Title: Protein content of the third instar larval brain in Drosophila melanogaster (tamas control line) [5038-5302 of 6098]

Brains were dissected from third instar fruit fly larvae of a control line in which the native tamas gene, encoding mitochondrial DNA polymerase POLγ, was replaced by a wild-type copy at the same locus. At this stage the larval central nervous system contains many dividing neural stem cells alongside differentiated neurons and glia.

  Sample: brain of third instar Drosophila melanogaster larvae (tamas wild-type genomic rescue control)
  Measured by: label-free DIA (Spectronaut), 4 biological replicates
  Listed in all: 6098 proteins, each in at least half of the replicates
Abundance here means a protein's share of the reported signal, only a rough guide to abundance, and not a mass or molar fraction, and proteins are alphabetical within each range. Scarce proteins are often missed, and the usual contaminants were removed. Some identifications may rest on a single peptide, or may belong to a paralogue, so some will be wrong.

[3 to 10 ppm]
{"Gene": "18w", "Protein name": "18 wheeler"}
{"Gene": "Abcd1", "Protein name": "ATP-binding cassette sub-family D member 1"}
{"Gene": "Ac76E", "Protein name": "Adenylate cyclase type 2"}
{"Gene": "Acox57D-p", "Protein name": "Acyl-coenzyme A oxidase"}
{"Gene": "Ada1-1/Ada1-2", "Protein name": "Transcriptional adapter 1-1"}
{"Gene": "Ada3", "Protein name": "Transcriptional adaptor 3, isoform C"}
{"Gene": "alpha-Est9", "Protein name": "Carboxylic ester hydrolase"}
{"Gene": "alpha4GT1", "Protein name": "Alpha-1,4-N-acetylglucosaminyltransferase"}
{"Gene": "anon-15Db", "Protein name": "Uncharacterized protein, isoform B"}
{"Gene": "anon-21Ca", "Protein name": "RE22315p"}
{"Gene": "anox", "Protein name": "Acyl-CoA-binding domain-containing protein 6"}
{"Gene": "Apc2", "Protein name": "Adenomatous polyposis coli 2, isoform B"}
{"Gene": "Aplip1", "Protein name": "JNK-interacting protein 1"}
{"Gene": "Argl", "Protein name": "Argininosuccinate lyase, isoform B"}
{"Gene": "Art7", "Protein name": "Protein arginine N-methyltransferase 7"}
{"Gene": "AsnS", "Protein name": "Asparagine synthetase [glutamine-hydrolyzing]"}
{"Gene": "ast", "Protein name": "Protein asteroid"}
{"Gene": "Ate1", "Protein name": "Arginyl-tRNA--protein transferase 1"}
{"Gene": "Atg9", "Protein name": "Autophagy-related protein 9"}
{"Gene": "ATPsynbetaL", "Protein name": "ATP synthase subunit beta"}
{"Gene": "ATPW", "Protein name": "ATP synthase subunit s, mitochondrial"}
{"Gene": "Atxn10", "Protein name": "Ataxin-10"}
{"Gene": "BcDNA:GM08588", "Protein name": "RH23915p"}
{"Gene": "BcDNA:LD21969", "Protein name": "AT31036p"}
{"Gene": "BcDNA:LD22087", "Protein name": "Uncharacterized protein, isoform C"}
{"Gene": "BcDNA:RH19933", "Protein name": "Uncharacterized protein, isoform K"}
{"Gene": "beta4GalT7", "Protein name": "Beta-1,4-galactosyltransferase 7"}
{"Gene": "BG:DS00941.11", "Protein name": "GH07914p"}
{"Gene": "blow", "Protein name": "Blown fuse, isoform A"}
{"Gene": "bol", "Protein name": "Protein boule"}
{"Gene": "BORCS7", "Protein name": "BLOC-1-related complex subunit 7"}
{"Gene": "bs13c01.y1", "Protein name": "Mitochondrial 18 kDa protein"}
{"Gene": "C1GalTA", "Protein name": "Glycoprotein-N-acetylgalactosamine 3-beta-galactosyltransferase 1"}
{"Gene": "ca", "Protein name": "Claret, isoform A"}
{"Gene": "capu", "Protein name": "Protein cappuccino"}
{"Gene": "CCAP", "Protein name": "Cardioactive peptide"}
{"Gene": "CG10341", "Protein name": "H/ACA ribonucleoprotein complex non-core subunit NAF1"}
{"Gene": "CG10681", "Protein name": "KxDL motif-containing protein CG10681"}
{"Gene": "CG12084", "Protein name": "Protein zer-1 homolog"}
{"Gene": "CG1295", "Protein name": "Uncharacterized protein, isoform C"}
{"Gene": "CG1657", "Protein name": "Receptor-mediated endocytosis protein 6 homolog"}
{"Gene": "cg2736", "Protein name": "GH15894p"}
{"Gene": "CG2909", "Protein name": "ADP-ribosylarginine hydrolase CG2909"}
{"Gene": "CG31879", "Protein name": "LD45607p"}
{"Gene": "CG34239", "Protein name": "Uncharacterized protein, isoform E"}
{"Gene": "CG40500", "Protein name": "Uncharacterized protein, isoform C"}
{"Gene": "CG5134", "Protein name": "Uncharacterized protein, isoform A"}
{"Gene": "CG5340", "Protein name": "LD12611p"}
{"Gene": "CG5995", "Protein name": "LD37276p"}
{"Gene": "CG6934", "Protein name": "Uncharacterized protein, isoform C"}
{"Gene": "CG7397", "Protein name": "Uncharacterized protein, isoform E"}
{"Gene": "CG8745", "Protein name": "Alanine--glyoxylate aminotransferase 2-like"}
{"Gene": "CG9600", "Protein name": "FI20154p1"}
{"Gene": "CG9630", "Protein name": "Probable ATP-dependent RNA helicase DDX55 homolog"}
{"Gene": "Cht4", "Protein name": "Chitinase 4"}
{"Gene": "ci", "Protein name": "Transcriptional activator cubitus interruptus"}
{"Gene": "Cog3", "Protein name": "Conserved oligomeric Golgi complex subunit 3"}
{"Gene": "conu", "Protein name": "Rho GTPase-activating protein conundrum"}
{"Gene": "conv", "Protein name": "Acid labile subunit"}
{"Gene": "Coq7", "Protein name": "5-demethoxyubiquinone hydroxylase, mitochondrial"}
{"Gene": "Cpes", "Protein name": "Ceramide phosphoethanolamine synthase"}
{"Gene": "CrebB", "Protein name": "Cyclic AMP response element-binding protein B"}
{"Gene": "CT27394", "Protein name": "GEO08256p1"}
{"Gene": "CT42388", "Protein name": "LD08641p"}
{"Gene": "CtsK2", "Protein name": "RH39096p"}
{"Gene": "cue", "Protein name": "Protein cueball"}
{"Gene": "Cyp12c1", "Protein name": "Probable cytochrome P450 12c1, mitochondrial"}
{"Gene": "Cyp6w1", "Protein name": "Probable cytochrome P450 6w1"}
{"Gene": "dan", "Protein name": "Protein distal antenna"}
{"Gene": "dbe", "Protein name": "KRR1 small subunit processome component homolog"}
{"Gene": "Dd", "Protein name": "CTD nuclear envelope phosphatase 1 homolog"}
{"Gene": "Den1", "Protein name": "Deneddylase 1, isoform C"}
{"Gene": "dgrn", "Protein name": "Degringolade, isoform D"}
{"Gene": "Dmel\\CG10465", "Protein name": "RE57120p"}
{"Gene": "Dmel\\CG10916", "Protein name": "LD46221p"}
{"Gene": "Dmel\\CG1103", "Protein name": "LD47387p"}
{"Gene": "Dmel\\CG11710", "Protein name": "AT04454p"}
{"Gene": "Dmel\\CG11927", "Protein name": "LD16635p"}
{"Gene": "Dmel\\CG12177", "Protein name": "RE18811p"}
{"Gene": "Dmel\\CG12883", "Protein name": "IP04131p"}
{"Gene": "Dmel\\CG13671", "Protein name": "GH24192p"}
{"Gene": "Dmel\\CG13795", "Protein name": "FI17140p1"}
{"Gene": "Dmel\\CG13893", "Protein name": "RE68566p"}
{"Gene": "Dmel\\CG15153", "Protein name": "CUB domain-containing protein"}
{"Gene": "Dmel\\CG15210", "Protein name": "Uncharacterized protein"}
{"Gene": "Dmel\\CG15432", "Protein name": "GEO11163p1"}
{"Gene": "Dmel\\CG1582", "Protein name": "Putative ATP-dependent RNA helicase DHX57"}
{"Gene": "Dmel\\CG15894", "Protein name": "Uncharacterized protein, isoform B"}
{"Gene": "Dmel\\CG1674", "Protein name": "Uncharacterized protein, isoform M"}
{"Gene": "Dmel\\CG17068", "Protein name": "LP10161p"}
{"Gene": "Dmel\\CG17549", "Protein name": "Uncharacterized protein, isoform B"}
{"Gene": "Dmel\\CG1847", "Protein name": "Uncharacterized protein, isoform D"}
{"Gene": "Dmel\\CG18507", "Protein name": "Uncharacterized protein, isoform D"}
{"Gene": "Dmel\\CG2017", "Protein name": "Uncharacterized protein, isoform B"}
{"Gene": "Dmel\\CG2926", "Protein name": "PHD and RING finger domain-containing protein 1"}
{"Gene": "Dmel\\CG31028", "Protein name": "Sod_Cu domain-containing protein"}
{"Gene": "Dmel\\CG31313", "Protein name": "GEO08217p1"}
{"Gene": "Dmel\\CG31810", "Protein name": "RE06583p"}
{"Gene": "Dmel\\CG32241", "Protein name": "Uncharacterized protein"}
{"Gene": "Dmel\\CG32249", "Protein name": "LP04239p"}
{"Gene": "Dmel\\CG32536", "Protein name": "LD05272p"}
{"Gene": "Dmel\\CG33012", "Protein name": "Peptidase_M28 domain-containing protein"}
{"Gene": "Dmel\\CG34026", "Protein name": "GEO11136p1"}
{"Gene": "Dmel\\CG3594", "Protein name": "FI01540p"}
{"Gene": "Dmel\\CG3703", "Protein name": "RE02292p"}
{"Gene": "Dmel\\CG3842", "Protein name": "GH10714p"}
{"Gene": "Dmel\\CG42306", "Protein name": "Uncharacterized protein, isoform A"}
{"Gene": "Dmel\\CG4553", "Protein name": "Neugrin"}
{"Gene": "Dmel\\CG4593", "Protein name": "Coiled-coil domain-containing protein 25"}
{"Gene": "Dmel\\CG5084", "Protein name": "Uncharacterized protein, isoform A"}
{"Gene": "Dmel\\CG5282", "Protein name": "Dipeptidase"}
{"Gene": "Dmel\\CG5664", "Protein name": "RE31086p"}
{"Gene": "Dmel\\CG6005", "Protein name": "LD27322p"}
{"Gene": "Dmel\\CG6055", "Protein name": "RE43931p"}
{"Gene": "Dmel\\CG6191", "Protein name": "Uncharacterized protein, isoform B"}
{"Gene": "Dmel\\CG6329", "Protein name": "Protein quiver"}
{"Gene": "Dmel\\CG6415", "Protein name": "Aminomethyltransferase"}
{"Gene": "Dmel\\CG6443", "Protein name": "Replication termination factor 2"}
{"Gene": "Dmel\\CG6511", "Protein name": "IP13783p"}
{"Gene": "Dmel\\CG7054", "Protein name": "GH14779p"}
{"Gene": "Dmel\\CG7300", "Protein name": "Uncharacterized protein, isoform B"}
{"Gene": "Dmel\\CG7492", "Protein name": "LD12639p"}
{"Gene": "Dmel\\CG8079", "Protein name": "Uncharacterized protein, isoform C"}
{"Gene": "Dmel\\CG8245", "Protein name": "FI18173p1"}
{"Gene": "Dmel\\CG8468", "Protein name": "SD10469p"}
{"Gene": "Dmel\\CG8516", "Protein name": "Uncharacterized protein"}
{"Gene": "Dmel\\CG9114", "Protein name": "LD21606p"}
{"Gene": "Dmel\\CG9171", "Protein name": "RE67001p"}
{"Gene": "Dmel\\CG9399", "Protein name": "Mitochondrial pyruvate carrier"}
{"Gene": "Dmel\\CG9586", "Protein name": "Coiled-coil domain-containing protein 43"}
{"Gene": "DNaseII", "Protein name": "Deoxyribonuclease II"}
{"Gene": "DS01368.1", "Protein name": "RE25285p"}
{"Gene": "Efa6", "Protein name": "PH and SEC7 domain-containing protein"}
{"Gene": "elB", "Protein name": "Zinc finger protein Elbow"}
{"Gene": "Epac", "Protein name": "Exchange protein directly activated by cAMP, isoform H"}
{"Gene": "FBpp0074674", "Protein name": "FI21813p1"}
{"Gene": "FCHo2", "Protein name": "Uncharacterized protein, isoform A"}
{"Gene": "Fife", "Protein name": "Fife, isoform B"}
{"Gene": "FOHSDR", "Protein name": "GH01837p"}
{"Gene": "fru", "Protein name": "Sex determination protein fruitless"}
{"Gene": "GEFmeso", "Protein name": "FI17866p1"}
{"Gene": "GH20028p", "Protein name": "NFX1-type zinc finger-containing protein 1"}
{"Gene": "Gk1", "Protein name": "Glycerol kinase"}
{"Gene": "GlcAT-S", "Protein name": "Galactosylgalactosylxylosylprotein 3-beta-glucuronosyltransferase S"}
{"Gene": "GlyT", "Protein name": "Transporter"}
{"Gene": "GstE3", "Protein name": "FI01423p"}
{"Gene": "gwl", "Protein name": "Greatwall, isoform B"}
{"Gene": "H", "Protein name": "Protein hairless"}
{"Gene": "Hexim", "Protein name": "Hexamethylene bisacetamide inducible, isoform B"}
{"Gene": "Hsepi", "Protein name": "Heparosan-N-sulfate-glucuronate 5-epimerase"}
{"Gene": "Hsp22", "Protein name": "Heat shock protein 22"}
{"Gene": "Hyccin", "Protein name": "GH21176p"}
{"Gene": "Idgf5", "Protein name": "Chitinase-like protein Idgf5"}
{"Gene": "IM33", "Protein name": "Immune induced molecule 33, isoform A"}
{"Gene": "Irbp18", "Protein name": "GEO08928p1"}
{"Gene": "JMJD6", "Protein name": "Bifunctional arginine demethylase and lysyl-hydroxylase JMJD6"}
{"Gene": "kay", "Protein name": "Transcription factor kayak, isoforms D/sro"}
{"Gene": "key", "Protein name": "NF-kappa-B essential modulator"}
{"Gene": "kirre", "Protein name": "Kin of irre, isoform A"}
{"Gene": "Klp31E", "Protein name": "Kinesin-like protein at 31E, isoform E"}
{"Gene": "koko", "Protein name": "Cyclin-Q"}
{"Gene": "l(2)k10201", "Protein name": "Protein lethal(2)k10201"}
{"Gene": "l(3)05822", "Protein name": "LD44138p"}
{"Gene": "Las", "Protein name": "Lipoyl synthase, mitochondrial"}
{"Gene": "Lcp2", "Protein name": "Larval cuticle protein 2"}
{"Gene": "Lcp65Ab1/Lcp65Ab2", "Protein name": "Larval cuticle protein 65Ab1"}
{"Gene": "lilli", "Protein name": "AF4/FMR2 family member lilli"}
{"Gene": "Lint-O", "Protein name": "L(3)mbt interactor in ovarian somatic cells, isoform A"}
{"Gene": "Lip4", "Protein name": "Lipase"}
{"Gene": "loco", "Protein name": "Regulator of G-protein signaling loco"}
{"Gene": "lt", "Protein name": "Vacuolar protein sorting-associated protein 41 homolog"}
{"Gene": "LysE/LysD/LysB", "Protein name": "Lysozyme E"}
{"Gene": "March5", "Protein name": "E3 ubiquitin-protein ligase MARCHF5"}
{"Gene": "MED21", "Protein name": "Mediator of RNA polymerase II transcription subunit 21"}
{"Gene": "Mef2", "Protein name": "Myocyte-specific enhancer factor 2"}
{"Gene": "Meics", "Protein name": "Meiotic central spindle, isoform B"}
{"Gene": "Mes2", "Protein name": "Mesoderm-expressed 2, isoform B"}
{"Gene": "Mfap1", "Protein name": "Microfibrillar-associated protein 1"}
{"Gene": "Mgrn1", "Protein name": "RING-type E3 ubiquitin transferase"}
{"Gene": "mio", "Protein name": "GATOR2 complex protein Mio"}
{"Gene": "Mnn1", "Protein name": "Menin"}
{"Gene": "Mpc1", "Protein name": "Mitochondrial pyruvate carrier 1"}
{"Gene": "mrj", "Protein name": "DnaJ-related co-chaperone MRJ"}
{"Gene": "mRpL22", "Protein name": "Large ribosomal subunit protein uL22m"}
{"Gene": "mTerf5", "Protein name": "Transcription termination factor 5, mitochondrial"}
{"Gene": "Nab2", "Protein name": "Zinc finger CCCH domain-containing protein 14"}
{"Gene": "nAChRbeta2", "Protein name": "Acetylcholine receptor subunit beta-like 2"}
{"Gene": "NetB", "Protein name": "Netrin-B"}
{"Gene": "Nhe3", "Protein name": "Sodium/hydrogen exchanger"}
{"Gene": "Nsun6", "Protein name": "FI01826p"}
{"Gene": "Ntmt", "Protein name": "Alpha N-terminal protein methyltransferase 1"}
{"Gene": "Nuf2", "Protein name": "Nuf2"}
{"Gene": "orb2", "Protein name": "Translational regulator orb2"}
{"Gene": "Orc3", "Protein name": "Origin recognition complex subunit 3"}
{"Gene": "otk2", "Protein name": "Off-track2"}
{"Gene": "OtopLc", "Protein name": "Proton channel OtopLc"}
{"Gene": "p8", "Protein name": "RH17958p"}
{"Gene": "PEK", "Protein name": "Eukaryotic translation initiation factor 2-alpha kinase"}
{"Gene": "peo", "Protein name": "Protein pendolino"}
{"Gene": "Pez", "Protein name": "Pez, isoform A"}
{"Gene": "PGAP5", "Protein name": "Metallophosphoesterase 1 homolog"}
{"Gene": "Phf7", "Protein name": "LD43541p"}
{"Gene": "phr", "Protein name": "DNA photolyase"}
{"Gene": "pinta", "Protein name": "Retinol-binding protein pinta"}
{"Gene": "Pkc53E", "Protein name": "Protein kinase C, brain isozyme"}
{"Gene": "Plekhm1", "Protein name": "Pleckstrin homology and RUN domain containing M1"}
{"Gene": "Ptip", "Protein name": "PAX transcription activation domain interacting protein"}
{"Gene": "PTPMT1", "Protein name": "Phosphatidylglycerophosphatase and protein-tyrosine phosphatase 1"}
{"Gene": "qtc", "Protein name": "Protein quick-to-court"}
{"Gene": "R5_2R:11947059..11948303", "Protein name": "LD33689p"}
{"Gene": "Rab3GAP1", "Protein name": "Rab3 GTPase-activating protein catalytic subunit"}
{"Gene": "RabX4", "Protein name": "Ras-related protein Rab-1"}
{"Gene": "Rassf", "Protein name": "LD40758p"}
{"Gene": "RhoGEF3", "Protein name": "Rho guanine nucleotide exchange factor 3, isoform Q"}
{"Gene": "rictor", "Protein name": "FI03615p"}
{"Gene": "Rnf220", "Protein name": "LD46938p"}
{"Gene": "robo1", "Protein name": "Roundabout 1, isoform A"}
{"Gene": "run", "Protein name": "Segmentation protein Runt"}
{"Gene": "S6kII", "Protein name": "Non-specific serine/threonine protein kinase"}
{"Gene": "Sbat", "Protein name": "N-alpha-acetyltransferase 38, NatC auxiliary subunit"}
{"Gene": "serp", "Protein name": "FI03450p"}
{"Gene": "Set1", "Protein name": "Histone-lysine N-methyltransferase SETD1"}
{"Gene": "shf", "Protein name": "Protein shifted"}
{"Gene": "sick", "Protein name": "Protein sickie"}
{"Gene": "Sirt1", "Protein name": "NAD-dependent histone deacetylase sirtuin-1"}
{"Gene": "slim", "Protein name": "Kelch domain-containing protein 10 homolog"}
{"Gene": "smal", "Protein name": "Smoke alarm, isoform C"}
{"Gene": "SMC5", "Protein name": "Structural maintenance of chromosomes protein 5"}
{"Gene": "SMSr", "Protein name": "Ceramide phosphoethanolamine synthase"}
{"Gene": "so", "Protein name": "Protein sine oculis"}
{"Gene": "Sou", "Protein name": "GH10162p"}
{"Gene": "spartin", "Protein name": "Protein spartin"}
{"Gene": "Spn31A", "Protein name": "MIP05602p"}
{"Gene": "Sptz", "Protein name": "Zinc finger FYVE domain-containing protein 26 homolog"}
{"Gene": "sqz", "Protein name": "Zinc finger protein squeeze"}
{"Gene": "ssp2", "Protein name": "LD42058p"}
{"Gene": "Steep1", "Protein name": "STING ER exit protein"}
{"Gene": "step", "Protein name": "MIP16918p"}
{"Gene": "Su(z)12", "Protein name": "Polycomb protein Su(z)12"}
{"Gene": "T3dh", "Protein name": "Probable hydroxyacid-oxoacid transhydrogenase, mitochondrial"}
{"Gene": "Tace", "Protein name": "ADAM 17-like protease"}
{"Gene": "Taz", "Protein name": "Tafazzin"}
{"Gene": "teq", "Protein name": "Tequila, isoform F"}
{"Gene": "TfIIEalpha", "Protein name": "Transcription initiation factor IIE subunit alpha"}
{"Gene": "Tmep", "Protein name": "SD03655p"}
{"Gene": "TpnC25D", "Protein name": "GEO07854p1"}
{"Gene": "Trc8", "Protein name": "Protein TRC8 homolog"}
{"Gene": "Trmt10A", "Protein name": "tRNA (guanine(9)-N(1))-methyltransferase Trmt10A"}
{"Gene": "Tsp42Ea", "Protein name": "Tetraspanin"}
{"Gene": "Ttc19", "Protein name": "Tetratricopeptide repeat protein 19 homolog, mitochondrial"}
{"Gene": "Ugt37A2", "Protein name": "UDP-glycosyltransferase family 37 member A2"}
{"Gene": "Uro", "Protein name": "Uricase"}
{"Gene": "Utx", "Protein name": "Utx histone demethylase, isoform D"}
{"Gene": "Vostok", "Protein name": "LD26477p"}
{"Gene": "Vps11", "Protein name": "Vacuolar protein sorting-associated protein 11 homolog"}
{"Gene": "Vps13B", "Protein name": "Vacuolar protein sorting 13B, isoform A"}
{"Gene": "Vps16B", "Protein name": "Vacuolar protein sorting-associated protein 16B"}
{"Gene": "Vps33B", "Protein name": "Vacuolar protein sorting 33B"}
{"Gene": "Vrp1", "Protein name": "Verprolin 1, isoform L"}
{"Gene": "Vti1a", "Protein name": "LD27967p"}
{"Gene": "wapl", "Protein name": "Protein wings apart-like"}
{"Gene": "Wnk", "Protein name": "Serine/threonine-protein kinase Wnk"}
{"Gene": "xmas", "Protein name": "Protein xmas"}
{"Gene": "Xxylt", "Protein name": "Xyloside xylosyltransferase 1"}
{"Gene": "z", "Protein name": "Regulatory protein zeste"}